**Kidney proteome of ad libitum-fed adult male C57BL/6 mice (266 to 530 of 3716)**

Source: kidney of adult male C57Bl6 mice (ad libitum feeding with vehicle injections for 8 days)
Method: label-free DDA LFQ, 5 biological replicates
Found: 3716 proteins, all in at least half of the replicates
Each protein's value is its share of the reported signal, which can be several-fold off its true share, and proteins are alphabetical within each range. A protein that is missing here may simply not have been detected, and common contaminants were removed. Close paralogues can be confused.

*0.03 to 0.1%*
{"Gene": "Abcd3", "Protein": "ATP-binding cassette sub-family D member 3"}
{"Gene": "Acaa1a", "Protein": "3-ketoacyl-CoA thiolase A, peroxisomal"}
{"Gene": "Acad10", "Protein": "Acyl-CoA dehydrogenase family member 10"}
{"Gene": "Acad11", "Protein": "Acyl-CoA dehydrogenase family member 11"}
{"Gene": "Acad8", "Protein": "Isobutyryl-CoA dehydrogenase, mitochondrial"}
{"Gene": "Acad9", "Protein": "Complex I assembly factor ACAD9, mitochondrial"}
{"Gene": "Acat2", "Protein": "Acetyl-CoA acetyltransferase, cytosolic"}
{"Gene": "Acly", "Protein": "ATP-citrate synthase"}
{"Gene": "Acot1", "Protein": "Acyl-coenzyme A thioesterase 1"}
{"Gene": "Acox2", "Protein": "Peroxisomal acyl-coenzyme A oxidase 2"}
{"Gene": "Acox3", "Protein": "Peroxisomal acyl-coenzyme A oxidase 3"}
{"Gene": "Acsl1", "Protein": "Long-chain-fatty-acid--CoA ligase 1"}
{"Gene": "Actn1", "Protein": "Alpha-actinin-1"}
{"Gene": "Actr3", "Protein": "Actin-related protein 3"}
{"Gene": "Acy1", "Protein": "Aminoacylase-1"}
{"Gene": "Adhfe1", "Protein": "Hydroxyacid-oxoacid transhydrogenase, mitochondrial"}
{"Gene": "Adk", "Protein": "Adenosine kinase"}
{"Gene": "Agps", "Protein": "Alkyldihydroxyacetonephosphate synthase, peroxisomal"}
{"Gene": "Agxt2", "Protein": "Alanine--glyoxylate aminotransferase 2, mitochondrial"}
{"Gene": "Ahcyl2", "Protein": "Putative adenosylhomocysteinase 3"}
{"Gene": "Ahsg", "Protein": "Alpha-2-HS-glycoprotein"}
{"Gene": "Ak2", "Protein": "Adenylate kinase 2, mitochondrial"}
{"Gene": "Ak3", "Protein": "GTP:AMP phosphotransferase AK3, mitochondrial"}
{"Gene": "Ak4", "Protein": "Adenylate kinase 4, mitochondrial"}
{"Gene": "Akr1b1", "Protein": "Aldo-keto reductase family 1 member B1"}
{"Gene": "Aldh5a1", "Protein": "Succinate-semialdehyde dehydrogenase, mitochondrial"}
{"Gene": "Ank3", "Protein": "Ankyrin-3"}
{"Gene": "Anpep", "Protein": "Aminopeptidase N"}
{"Gene": "Anxa2", "Protein": "Annexin A2"}
{"Gene": "Anxa6", "Protein": "Annexin A6"}
{"Gene": "Ap1b1", "Protein": "AP-1 complex subunit beta-1"}
{"Gene": "Ap2a2", "Protein": "AP-2 complex subunit alpha-2"}
{"Gene": "Apeh", "Protein": "Acylamino-acid-releasing enzyme"}
{"Gene": "Apoa2", "Protein": "Apolipoprotein A-II"}
{"Gene": "Arf1", "Protein": "ADP-ribosylation factor 1"}
{"Gene": "Arpc1a", "Protein": "Actin-related protein 2/3 complex subunit 1A"}
{"Gene": "Arpc2", "Protein": "Actin-related protein 2/3 complex subunit 2"}
{"Gene": "Atp5if1", "Protein": "ATPase inhibitor, mitochondrial"}
{"Gene": "Atp5me", "Protein": "ATP synthase F(0) complex subunit e, mitochondrial"}
{"Gene": "Atp6v1e1", "Protein": "V-type proton ATPase subunit E 1"}
{"Gene": "Atp6v1g1", "Protein": "V-type proton ATPase subunit G 1"}
{"Gene": "Atp6v1h", "Protein": "V-type proton ATPase subunit H"}
{"Gene": "Bdh1", "Protein": "D-beta-hydroxybutyrate dehydrogenase, mitochondrial"}
{"Gene": "Bdh2", "Protein": "Dehydrogenase/reductase SDR family member 6"}
{"Gene": "Bphl", "Protein": "Serine hydrolase BPHL"}
{"Gene": "Canx", "Protein": "Calnexin"}
{"Gene": "Cap1", "Protein": "Adenylyl cyclase-associated protein 1"}
{"Gene": "Cct2", "Protein": "T-complex protein 1 subunit beta"}
{"Gene": "Cct3", "Protein": "T-complex protein 1 subunit gamma"}
{"Gene": "Cct5", "Protein": "T-complex protein 1 subunit epsilon"}
{"Gene": "Cct6a", "Protein": "T-complex protein 1 subunit zeta"}
{"Gene": "Cct7", "Protein": "T-complex protein 1 subunit eta"}
{"Gene": "Cct8", "Protein": "T-complex protein 1 subunit theta"}
{"Gene": "Cda", "Protein": "Cytidine deaminase"}
{"Gene": "Cdh16", "Protein": "Cadherin-16"}
{"Gene": "Ces2c", "Protein": "Acylcarnitine hydrolase"}
{"Gene": "Chchd3", "Protein": "MICOS complex subunit Mic19"}
{"Gene": "Cisd1", "Protein": "CDGSH iron-sulfur domain-containing protein 1"}
{"Gene": "Clic1", "Protein": "Chloride intracellular channel protein 1"}
{"Gene": "Clic4", "Protein": "Chloride intracellular channel protein 4"}
{"Gene": "Clybl", "Protein": "Citramalyl-CoA lyase, mitochondrial"}
{"Gene": "Cmbl", "Protein": "Carboxymethylenebutenolidase homolog"}
{"Gene": "Coasy", "Protein": "Bifunctional coenzyme A synthase"}
{"Gene": "Cobll1", "Protein": "Cordon-bleu protein-like 1"}
{"Gene": "Copa", "Protein": "Coatomer subunit alpha"}
{"Gene": "Copb1", "Protein": "Coatomer subunit beta"}
{"Gene": "Coq9", "Protein": "Ubiquinone biosynthesis protein COQ9, mitochondrial"}
{"Gene": "Cotl1", "Protein": "Coactosin-like protein"}
{"Gene": "Cox5b", "Protein": "Cytochrome c oxidase subunit 5B, mitochondrial"}
{"Gene": "Cox6c", "Protein": "Cytochrome c oxidase subunit 6C"}
{"Gene": "Cox7a2", "Protein": "Cytochrome c oxidase subunit 7A2, mitochondrial"}
{"Gene": "Cpt1a", "Protein": "Carnitine O-palmitoyltransferase 1, liver isoform"}
{"Gene": "Csad", "Protein": "Cysteine sulfinic acid decarboxylase"}
{"Gene": "Csrp1", "Protein": "Cysteine and glycine-rich protein 1"}
{"Gene": "Cth", "Protein": "Cystathionine gamma-lyase"}
{"Gene": "Ctnna1", "Protein": "Catenin alpha-1"}
{"Gene": "Ctsb", "Protein": "Cathepsin B"}
{"Gene": "Cttn", "Protein": "Src substrate cortactin"}
{"Gene": "Cyb5b", "Protein": "Cytochrome b5 type B"}
{"Gene": "Cyb5r3", "Protein": "NADH-cytochrome b5 reductase 3"}
{"Gene": "Dao", "Protein": "D-amino-acid oxidase"}
{"Gene": "Dcxr", "Protein": "L-xylulose reductase"}
{"Gene": "Ddah1", "Protein": "N(G),N(G)-dimethylarginine dimethylaminohydrolase 1"}
{"Gene": "Ddt", "Protein": "D-dopachrome decarboxylase"}
{"Gene": "Ddx3x/D1Pas1", "Protein": "ATP-dependent RNA helicase DDX3X"}
{"Gene": "Ddx5", "Protein": "Probable ATP-dependent RNA helicase DDX5"}
{"Gene": "Dglucy", "Protein": "D-glutamate cyclase, mitochondrial"}
{"Gene": "Dlat", "Protein": "Dihydrolipoyllysine-residue acetyltransferase component of pyruvate dehydrogenase complex, mitochondrial"}
{"Gene": "Dmgdh", "Protein": "Dimethylglycine dehydrogenase, mitochondrial"}
{"Gene": "Dpep1", "Protein": "Dipeptidase 1"}
{"Gene": "Dpysl2", "Protein": "Dihydropyrimidinase-related protein 2"}
{"Gene": "Dstn", "Protein": "Destrin"}
{"Gene": "Ech1", "Protein": "Delta(3,5)-Delta(2,4)-dienoyl-CoA isomerase, mitochondrial"}
{"Gene": "Echdc2", "Protein": "Enoyl-CoA hydratase domain-containing protein 2, mitochondrial"}
{"Gene": "Eci1", "Protein": "Enoyl-CoA delta isomerase 1, mitochondrial"}
{"Gene": "Eea1", "Protein": "Early endosome antigen 1"}
{"Gene": "Eef1d", "Protein": "Elongation factor 1-delta"}
{"Gene": "Eef1g", "Protein": "Elongation factor 1-gamma"}
{"Gene": "Ehd1", "Protein": "EH domain-containing protein 1"}
{"Gene": "Eif3a", "Protein": "Eukaryotic translation initiation factor 3 subunit A"}
{"Gene": "Eif4a1", "Protein": "Eukaryotic initiation factor 4A-I"}
{"Gene": "Eif5a", "Protein": "Eukaryotic translation initiation factor 5A-1"}
{"Gene": "Epb41l3", "Protein": "Band 4.1-like protein 3"}
{"Gene": "Fabp4", "Protein": "Fatty acid-binding protein, adipocyte"}
{"Gene": "Fahd1", "Protein": "Oxaloacetate tautomerase FAHD1, mitochondrial"}
{"Gene": "Fahd2a", "Protein": "Oxaloacetate tautomerase Fahd2a, mitochondrial"}
{"Gene": "Fasn", "Protein": "Fatty acid synthase"}
{"Gene": "Fkbp4", "Protein": "Peptidyl-prolyl cis-trans isomerase FKBP4"}
{"Gene": "Fmo1", "Protein": "Flavin-containing monooxygenase 1"}
{"Gene": "Fth1", "Protein": "Ferritin heavy chain"}
{"Gene": "Galm", "Protein": "Galactose mutarotase"}
{"Gene": "Ganab", "Protein": "Neutral alpha-glucosidase AB"}
{"Gene": "Gclc", "Protein": "Glutamate--cysteine ligase catalytic subunit"}
{"Gene": "Glul", "Protein": "Glutamine synthetase"}
{"Gene": "Gnb2", "Protein": "Guanine nucleotide-binding protein G(I)/G(S)/G(T) subunit beta-2"}
{"Gene": "Gpd2", "Protein": "Glycerol-3-phosphate dehydrogenase, mitochondrial"}
{"Gene": "Gpx1", "Protein": "Glutathione peroxidase 1"}
{"Gene": "Gsn", "Protein": "Gelsolin"}
{"Gene": "Gsr", "Protein": "Glutathione reductase, mitochondrial"}
{"Gene": "Gss", "Protein": "Glutathione synthetase"}
{"Gene": "Gstk1", "Protein": "Glutathione S-transferase kappa 1"}
{"Gene": "Gstm2", "Protein": "Glutathione S-transferase Mu 2"}
{"Gene": "Gstt1", "Protein": "Glutathione S-transferase theta-1"}
{"Gene": "Gstt2", "Protein": "Glutathione S-transferase theta-2"}
{"Gene": "Haao", "Protein": "3-hydroxyanthranilate 3,4-dioxygenase"}
{"Gene": "Hagh", "Protein": "Hydroxyacylglutathione hydrolase, mitochondrial"}
{"Gene": "Hao2", "Protein": "2-Hydroxyacid oxidase 2"}
{"Gene": "Hibch", "Protein": "3-hydroxyisobutyryl-CoA hydrolase, mitochondrial"}
{"Gene": "Hint1", "Protein": "Adenosine 5'-monophosphoramidase HINT1"}
{"Gene": "Hint2", "Protein": "Adenosine 5'-monophosphoramidase HINT2"}
{"Gene": "Hk1", "Protein": "Hexokinase-1"}
{"Gene": "Hmgb1", "Protein": "High mobility group protein B1"}
{"Gene": "Hmgcl", "Protein": "Hydroxymethylglutaryl-CoA lyase, mitochondrial"}
{"Gene": "Hnrnpa1", "Protein": "Heterogeneous nuclear ribonucleoprotein A1"}
{"Gene": "Hnrnpf", "Protein": "Heterogeneous nuclear ribonucleoprotein F"}
{"Gene": "Hnrnpk", "Protein": "Heterogeneous nuclear ribonucleoprotein K"}
{"Gene": "Hnrnpl", "Protein": "Heterogeneous nuclear ribonucleoprotein L"}
{"Gene": "Hnrnpu", "Protein": "Heterogeneous nuclear ribonucleoprotein U"}
{"Gene": "Hoga1", "Protein": "4-hydroxy-2-oxoglutarate aldolase, mitochondrial"}
{"Gene": "Hspa4", "Protein": "Heat shock 70 kDa protein 4"}
{"Gene": "Hspe1", "Protein": "10 kDa heat shock protein, mitochondrial"}
{"Gene": "Hsph1", "Protein": "Heat shock protein 105 kDa"}
{"Gene": "Hykk", "Protein": "Hydroxylysine kinase"}
{"Gene": "Iars2", "Protein": "Isoleucine--tRNA ligase, mitochondrial"}
{"Gene": "Idh3g", "Protein": "Isocitrate dehydrogenase [NAD] subunit gamma 1, mitochondrial"}
{"Gene": "Isoc2a", "Protein": "Isochorismatase domain-containing protein 2A"}
{"Gene": "Lasp1", "Protein": "LIM and SH3 domain protein 1"}
{"Gene": "Letm1", "Protein": "Mitochondrial proton/calcium exchanger protein"}
{"Gene": "Lgals1", "Protein": "Galectin-1"}
{"Gene": "Lmna", "Protein": "Prelamin-A/C"}
{"Gene": "Lonp1", "Protein": "Lon protease homolog, mitochondrial"}
{"Gene": "Lrpap1", "Protein": "Alpha-2-macroglobulin receptor-associated protein"}
{"Gene": "Lta4h", "Protein": "Leukotriene A-4 hydrolase"}
{"Gene": "Mapt", "Protein": "Microtubule-associated protein tau"}
{"Gene": "Mccc2", "Protein": "Methylcrotonoyl-CoA carboxylase beta chain, mitochondrial"}
{"Gene": "Mep1b", "Protein": "Meprin A subunit beta"}
{"Gene": "Miox", "Protein": "Inositol oxygenase"}
{"Gene": "Mmut", "Protein": "Methylmalonyl-CoA mutase, mitochondrial"}
{"Gene": "Mpp1", "Protein": "55 kDa erythrocyte membrane protein"}
{"Gene": "Mtarc2", "Protein": "Mitochondrial amidoxime reducing component 2"}
{"Gene": "Mug1", "Protein": "Murinoglobulin-1"}
{"Gene": "Mup1", "Protein": "Major urinary protein 1"}
{"Gene": "Myh11", "Protein": "Myosin-11"}
{"Gene": "Myo1c", "Protein": "Unconventional myosin-Ic"}
{"Gene": "Myo6", "Protein": "Unconventional myosin-VI"}
{"Gene": "Nampt", "Protein": "Nicotinamide phosphoribosyltransferase"}
{"Gene": "Ncl", "Protein": "Nucleolin"}
{"Gene": "Ndufa12", "Protein": "NADH dehydrogenase [ubiquinone] 1 alpha subcomplex subunit 12"}
{"Gene": "Ndufa5", "Protein": "NADH dehydrogenase [ubiquinone] 1 alpha subcomplex subunit 5"}
{"Gene": "Ndufa6", "Protein": "NADH dehydrogenase [ubiquinone] 1 alpha subcomplex subunit 6"}
{"Gene": "Ndufa9", "Protein": "NADH dehydrogenase [ubiquinone] 1 alpha subcomplex subunit 9, mitochondrial"}
{"Gene": "Ndufb10", "Protein": "NADH dehydrogenase [ubiquinone] 1 beta subcomplex subunit 10"}
{"Gene": "Ndufc2", "Protein": "NADH dehydrogenase [ubiquinone] 1 subunit C2"}
{"Gene": "Ndufs2", "Protein": "NADH dehydrogenase [ubiquinone] iron-sulfur protein 2, mitochondrial"}
{"Gene": "Ndufs4", "Protein": "NADH dehydrogenase [ubiquinone] iron-sulfur protein 4, mitochondrial"}
{"Gene": "Ndufs5", "Protein": "NADH dehydrogenase [ubiquinone] iron-sulfur protein 5"}
{"Gene": "Ndufs6", "Protein": "NADH dehydrogenase [ubiquinone] iron-sulfur protein 6, mitochondrial"}
{"Gene": "Ndufv2", "Protein": "NADH dehydrogenase [ubiquinone] flavoprotein 2, mitochondrial"}
{"Gene": "Nipsnap1", "Protein": "Protein NipSnap homolog 1"}
{"Gene": "Nipsnap2", "Protein": "Protein NipSnap homolog 2"}
{"Gene": "Nit1", "Protein": "Deaminated glutathione amidase"}
{"Gene": "Nit2", "Protein": "Omega-amidase NIT2"}
{"Gene": "Nme1", "Protein": "Nucleoside diphosphate kinase A"}
{"Gene": "Oat", "Protein": "Ornithine aminotransferase, mitochondrial"}
{"Gene": "Opa1", "Protein": "Dynamin-like GTPase OPA1, mitochondrial"}
{"Gene": "Oplah", "Protein": "5-oxoprolinase"}
{"Gene": "Pabpc1", "Protein": "Polyadenylate-binding protein 1"}
{"Gene": "Papss2", "Protein": "Bifunctional 3'-phosphoadenosine 5'-phosphosulfate synthase 2"}
{"Gene": "Pcbd1", "Protein": "Pterin-4-alpha-carbinolamine dehydratase"}
{"Gene": "Pcbp1", "Protein": "Poly(rC)-binding protein 1"}
{"Gene": "Pdcd6ip", "Protein": "Programmed cell death 6-interacting protein"}
{"Gene": "Pdia4", "Protein": "Protein disulfide-isomerase A4"}
{"Gene": "Pfn1", "Protein": "Profilin-1"}
{"Gene": "Pgam2", "Protein": "Phosphoglycerate mutase 2"}
{"Gene": "Pgd", "Protein": "6-phosphogluconate dehydrogenase, decarboxylating"}
{"Gene": "Pgm1", "Protein": "Phosphoglucomutase-1"}
{"Gene": "Pls3", "Protein": "Plastin-3"}
{"Gene": "Pnp", "Protein": "Purine nucleoside phosphorylase"}
{"Gene": "Poglut3", "Protein": "Protein O-glucosyltransferase 3"}
{"Gene": "Ppa2", "Protein": "Inorganic pyrophosphatase 2, mitochondrial"}
{"Gene": "Ppib", "Protein": "Peptidyl-prolyl cis-trans isomerase B"}
{"Gene": "Ppp2r1a", "Protein": "Serine/threonine-protein phosphatase 2A 65 kDa regulatory subunit A alpha isoform"}
{"Gene": "Prodh", "Protein": "Proline dehydrogenase 1, mitochondrial"}
{"Gene": "Psap", "Protein": "Prosaposin"}
{"Gene": "Ptbp1", "Protein": "Polypyrimidine tract-binding protein 1"}
{"Gene": "Ptma", "Protein": "Prothymosin alpha"}
{"Gene": "Ptms", "Protein": "Parathymosin"}
{"Gene": "Qdpr", "Protein": "Dihydropteridine reductase"}
{"Gene": "Rab11b", "Protein": "Ras-related protein Rab-11B"}
{"Gene": "Rab14", "Protein": "Ras-related protein Rab-14"}
{"Gene": "Rab1a", "Protein": "Ras-related protein Rab-1A"}
{"Gene": "Rack1", "Protein": "Small ribosomal subunit protein RACK1"}
{"Gene": "Rnh1", "Protein": "Ribonuclease inhibitor"}
{"Gene": "Rpl12", "Protein": "Large ribosomal subunit protein uL11"}
{"Gene": "Rpl4", "Protein": "Large ribosomal subunit protein uL4"}
{"Gene": "Rpl5", "Protein": "Large ribosomal subunit protein uL18"}
{"Gene": "Rplp0", "Protein": "Large ribosomal subunit protein uL10"}
{"Gene": "Rplp2", "Protein": "Large ribosomal subunit protein P2"}
{"Gene": "Rpn1", "Protein": "Dolichyl-diphosphooligosaccharide--protein glycosyltransferase subunit 1"}
{"Gene": "Rps2", "Protein": "Small ribosomal subunit protein uS5"}
{"Gene": "Rps27a/Ubb/Ubc", "Protein": "Ubiquitin-ribosomal protein eS31 fusion protein"}
{"Gene": "Rps3", "Protein": "Small ribosomal subunit protein uS3"}
{"Gene": "Rps7", "Protein": "Small ribosomal subunit protein eS7"}
{"Gene": "Rpsa", "Protein": "Small ribosomal subunit protein uS2"}
{"Gene": "Scrn2", "Protein": "Secernin-2"}
{"Gene": "Sec31a", "Protein": "Protein transport protein Sec31A"}
{"Gene": "Serpina1a", "Protein": "Alpha-1-antitrypsin 1-1"}
{"Gene": "Serpina3k", "Protein": "Serine protease inhibitor A3K"}
{"Gene": "Serpina3m", "Protein": "Serine protease inhibitor A3M"}
{"Gene": "Sfpq", "Protein": "Splicing factor, proline- and glutamine-rich"}
{"Gene": "Sfxn1", "Protein": "Sideroflexin-1"}
{"Gene": "Slc25a10", "Protein": "Mitochondrial dicarboxylate carrier"}
{"Gene": "Slc25a11", "Protein": "Mitochondrial 2-oxoglutarate/malate carrier protein"}
{"Gene": "Slc25a13", "Protein": "Electrogenic aspartate/glutamate antiporter SLC25A13, mitochondrial"}
{"Gene": "Slc25a4", "Protein": "ADP/ATP translocase 1"}
{"Gene": "Slc3a1", "Protein": "Amino acid transporter heavy chain SLC3A1"}
{"Gene": "Slc4a4", "Protein": "Electrogenic sodium bicarbonate cotransporter 1"}
{"Gene": "Snd1", "Protein": "Staphylococcal nuclease domain-containing protein 1"}
{"Gene": "Spr", "Protein": "Sepiapterin reductase"}
{"Gene": "Sqor", "Protein": "Sulfide:quinone oxidoreductase, mitochondrial"}
{"Gene": "Stip1", "Protein": "Stress-induced-phosphoprotein 1"}
{"Gene": "Suox", "Protein": "Sulfite oxidase, mitochondrial"}
{"Gene": "Taldo1", "Protein": "Transaldolase"}
{"Gene": "Tcp1", "Protein": "T-complex protein 1 subunit alpha"}
{"Gene": "Tgm2", "Protein": "Protein-glutamine gamma-glutamyltransferase 2"}
{"Gene": "Thnsl2", "Protein": "Threonine synthase-like 2"}
{"Gene": "Tst", "Protein": "Thiosulfate sulfurtransferase"}
{"Gene": "Tuba4a", "Protein": "Tubulin alpha-4A chain"}
{"Gene": "Txn", "Protein": "Thioredoxin"}
{"Gene": "Uba1", "Protein": "Ubiquitin-like modifier-activating enzyme 1"}
{"Gene": "Ugdh", "Protein": "UDP-glucose 6-dehydrogenase"}
{"Gene": "Ugp2", "Protein": "UTP--glucose-1-phosphate uridylyltransferase"}
{"Gene": "Ugt1a7", "Protein": "UDP-glucuronosyltransferase 1A7"}
{"Gene": "Ugt3a2", "Protein": "UDP-glucuronosyltransferase 3A2"}
{"Gene": "Umps", "Protein": "Uridine 5'-monophosphate synthase"}
{"Gene": "Uqcr10", "Protein": "Cytochrome b-c1 complex subunit 9"}
{"Gene": "Uqcrq", "Protein": "Cytochrome b-c1 complex subunit 8"}
{"Gene": "Vdac2", "Protein": "Non-selective voltage-gated ion channel VDAC2"}
{"Gene": "Vim", "Protein": "Vimentin"}
{"Gene": "Vps35", "Protein": "Vacuolar protein sorting-associated protein 35"}
{"Gene": "Wdr1", "Protein": "WD repeat-containing protein 1"}
{"Gene": "Ybx1", "Protein": "Y-box-binding protein 1"}
{"Gene": "Ywhab", "Protein": "14-3-3 protein beta/alpha"}
{"Gene": "Ywhah", "Protein": "14-3-3 protein eta"}
{"Gene": "Ywhaq", "Protein": "14-3-3 protein theta"}